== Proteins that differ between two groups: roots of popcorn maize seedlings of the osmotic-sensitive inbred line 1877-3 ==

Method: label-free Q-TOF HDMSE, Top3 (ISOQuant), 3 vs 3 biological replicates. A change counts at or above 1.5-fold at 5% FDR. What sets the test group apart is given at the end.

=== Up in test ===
Gene name	Protein id	Protein name	Factor	q
glucA	E1AFV5	Beta-1_3-glucanase	6.9-fold	0.01
LOC100191400	B4F8P0	Eukaryotic aspartyl protease family protein	6.7-fold	0.003
IPP	A0A1D6E513	inorganic diphosphatase	6.5-fold	0.004
ZEAMMB73_Zm00001d024382	C0PCM5	Xyloglucan endotransglucosylase/hydrolase	6.4-fold	0.009
ZEAMMB73_Zm00001d052651	B4G1Z2	Xyloglucan endotransglucosylase/hydrolase	5.2-fold	0.04
LOC103648195	A0A1D6F844	NAD(P)-binding Rossmann-fold superfamily protein	4.4-fold	0.03
LOC100282568	A0A804LR89	adenine phosphoribosyltransferase	4.1-fold	0.009
LOC100281532	C0PL14	Phenylalanine ammonia-lyase	3.5-fold	0.04
LOC100285134	A0A804ULH4	Xyloglucan endotransglucosylase/hydrolase	3.5-fold	0.006
A0A804QMV1	A0A804QMV1	ATP synthase subunit beta	3-fold	0.004
LOC100283919	B6TN41	4-hydroxy-4-methyl-2-oxoglutarate aldolase	2.5-fold	0.04
LOC100274298	B4G039	UDP-arabinopyranose mutase	2.4-fold	0.03
LOC100382295	C0P429	UTP--glucose-1-phosphate uridylyltransferase	2.2-fold	0.03
LOC100193705	A0A1D6KCZ2	alanine transaminase	1.9-fold	0.03
PRO4	O22655	Profilin-4	1.8-fold	0.05

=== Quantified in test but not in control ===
Gene	Accession	Description	Replicates detected
LOC100272756	B4FQH2	Trans-cinnamate 4-monooxygenase	3/3
LOC103631647	A0A1D6JMR7	60S ribosomal protein L5-1	3/3
LOC100382182	C0P567	Pyrophosphate--fructose 6-phosphate 1-phosphotransferase subunit beta	3/3
ZEAMMB73_Zm00001d012161	K7VA99	60S ribosomal protein L5-1 homolog b	3/3
LOC103637658	A0A1D6K8H5	Expansin-B4	3/3
LOC103625791	A0A804P6X5	S5 DRBM domain-containing protein	3/3
A0A804Q128	A0A804Q128	UDP-glucuronate decarboxylase	3/3
AR3	E9JVD4	Aldose reductase	3/3
LOC111589918	B4FT52	Omega-hydroxypalmitate O-feruloyl transferase	3/3
LOC100272483	B4FNW5	DUF642 domain-containing protein	3/3
LOC100194112	B4FHH2	30S ribosomal protein S3_ chloroplastic	3/3
TUBB2	P18026	Tubulin beta-2 chain	3/3
LOC100282598	A0A804PWN3	Vacuolar proton pump subunit B	3/3
LOC100283666	B6T207	Cytochrome P450 71A26	3/3
ZEAMMB73_Zm00001d004171	A0A1D6EEB5	transketolase	3/3
LOC103646899	A0A1D6EGA9	Aconitate hydratase	3/3
LOC103629287	A0A0B4J3B1	Ras-related protein RABD1	3/3
ZEAMMB73_Zm00001d020342	A0A1D6I3L1	Elongation factor 2	3/3
LOC100286151	A0A804P0A0	Uncharacterized protein	3/3

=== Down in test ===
Gene name	Accession	Protein name	Factor	q
LOC100279567	B6T4R2	NAD(P)H dehydrogenase (quinone)	12-fold	0.002
LOC100285342	A0A804LZ57	Short-chain type dehydrogenase/reductase	8.1-fold	0.003
LOC100191947	B4FAR8	Proteasome subunit alpha type	3.9-fold	0.004
ZEAMMB73_Zm00001d030544	A0A1D6KCW2	Glyoxylate reductase	3.8-fold	0.03
LOC542740	B6SZY7	glutathione transferase	3.6-fold	0.04
IRL	P52580	Isoflavone reductase homolog IRL	3.3-fold	0.02
LOC100383885	C0PJR9	Putative alcohol dehydrogenase superfamily protein	3.2-fold	0.01
LOC100283469	B4FIT7	3-hydroxyisobutyryl-CoA hydrolase	2.9-fold	0.004
LOC103650892	A0A1D6N4X2	60S ribosomal protein L5-1 homolog a	2.6-fold	0.03
LOC100274311	B4G066	methylmalonate-semialdehyde dehydrogenase (CoA acylating)	2.5-fold	0.03
LOC103634525	A0A1D6JZU3	Pathogenesis-related protein 10	2.5-fold	0.02
LOC100286036	A0A804NE51	Malic enzyme	2.4-fold	0.02
LOC100273481	B4FVU4	Alpha/beta hydrolase fold-3 domain-containing protein	2.2-fold	0.04
LOC100274472	B4G195	Glutamate-oxaloacetate transaminase5	2-fold	0.04
LOC100273396	A0A1D6N6H1	Actin-7	1.8-fold	0.03

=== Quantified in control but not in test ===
Id	Accession	Description	Replicates detected
A0A804MDZ4	A0A804MDZ4	Tubulin/FtsZ GTPase domain-containing protein	3/3
ZEAMMB73_Zm00001d044614	A0A1D6NPN4	Clathrin heavy chain	3/3
LOC100281042	A0A1D6E5Y8	Phenylalanine ammonia-lyase	3/3
LOC100191460	A0A804P2T6	phosphoenolpyruvate carboxylase	3/3
A0A804N5U7	A0A804N5U7	Phytase	3/3
LOC100283694	B6TKQ4	NAD(P)-linked oxidoreductase superfamily protein	3/3
LOC542434	C0P892	Aquaporin PIP1-2	3/3
HSP70	P11143	Heat shock 70 kDa protein	3/3
LOC100381466	A0A1D6H6Y2	Putative elongation factor 1-gamma 2	3/3
LOC103647867	A0A1D6F1Y3	Ras-related protein RABH1e	3/3
LOC103653431	A0A804NQS6	Cell division cycle protein 48	3/3

The two groups: PEG osmotic stress vs control in sensitive line. Seedlings of the osmotic-sensitive popcorn maize inbred line 1877-3 were grown for 7 days with or without polyethylene glycol (PEG), which lowers water availability and mimics drought. Root proteins were compared between the two conditions by label-free mass spectrometry.

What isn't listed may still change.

Several rising proteins act on the cell wall. These include xyloglucan endotransglucosylase/hydrolases, an expansin and beta-1,3-glucanase. Enzymes that make wall precursors also rise: UDP-arabinopyranose mutase, UDP-glucuronate decarboxylase and UDP-glucose pyrophosphorylase. One phenylalanine ammonia-lyase and cinnamate 4-hydroxylase from the phenylpropanoid pathway rise as well, though another phenylalanine ammonia-lyase is found only in control. Together this points to cell wall remodelling under osmotic stress.